## Lysosomal-associated transmembrane protein 5 (Laptm5) in Mus musculus

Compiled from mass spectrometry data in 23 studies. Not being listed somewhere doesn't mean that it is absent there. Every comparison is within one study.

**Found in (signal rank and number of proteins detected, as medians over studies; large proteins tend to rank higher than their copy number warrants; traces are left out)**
- mast cells	no. 990 of 6600 (1 study)
- hematopoietic progenitor cells	no. 2200 of 6600 (1 study)
- γδT17 cells	no. 2300 of 6100 (1 study)
- cytotoxic T cells	no. 3700 of 6700 (4 studies, 2400 to 4400)
- bone marrow-derived macrophages	no. 3800 of 6300 (3 studies, 1600 to 5400)
- CD8+ T cells	no. 3900 of 6700 (3 studies, 1200 to 4200)
- Th2 cells	no. 4600 of 7200 (1 study)

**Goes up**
- TLR9 ligand added vs none, in wild-type B cells stimulated with anti-IgM and anti-CD40 — splenic CD23+ B cells from mice, purified and stimulated in vitro — 1.4× (n=4)
- GATA-2 -77 enhancer mutant vs wild type — FACS-sorted blood progenitor cells from mice — 1.8× (n=3)
- methyl beta-cyclodextrin (24 h) vs vehicle — membrane fraction of bone marrow cells from INR leukemic mice cultured ex vivo — 1.5× (n=3)
- Compound 27 Elovl1 inhibitor (7 days) vs vehicle — membrane fraction of bone marrow cells from INR leukemic mice co-cultured with bone marrow endothelial cells — 3.2× (n=3)
- CD3/CD28 activation for 48 h vs non-stimulated, empty vector — primary CD4+ T cells from mice transduced with an empty vector — 1.6× (n=4)
- IL-4 vs untreated — cultured primary mouse mast cells — 3.6× (n=4)
- IgE and IL-4 vs untreated — cultured primary mouse mast cells — 4.1× (n=4)
- IL-4 and IL-33 vs untreated — cultured primary mouse mast cells — 5.4× (n=4)
- IgE, IL-4 and IL-33 vs untreated — cultured primary mouse mast cells — 5.4× (n=4)
- bafilomycin A1 vs mock — MutuDC dendritic cell line from mouse — 24× (n=3)
- IFN-γ activation vs resting — phagosomes isolated from RAW264.7 mouse macrophages — 3.4× (n=3)

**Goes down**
- Myc knockout vs control — splenic follicular B cells from mice, sorted and activated in culture with anti-IgM and IL-4 for 24 h — 1.7× (n=3)
- cycloheximide vs none, during 4.5 h anti-CD3 restimulation, wild type — in vitro activated cytotoxic T lymphocytes from mouse, maintained in IL-2 — 2.8× (n=4)

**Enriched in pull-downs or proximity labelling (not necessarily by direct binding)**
- BirA*-Roquin-1 pull-down vs BirA* alone — streptavidin pull-downs of BirA*-fusion proximity labeling in mouse embryonic fibroblasts (MEFs) — 4.6× (n=4)

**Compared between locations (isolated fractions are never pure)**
- exosomes vs parental cell lysate — Mus musculus T-cell blasts — quantified only in CD4 exosomes (n=3)
- TIS vs parental cell lysate — Mus musculus T-cell blasts — quantified only in CD8 TIS (n=3)
- exosomes vs parental cell lysate — Mus musculus T-cell blasts — quantified only in CD8 exosomes (n=3)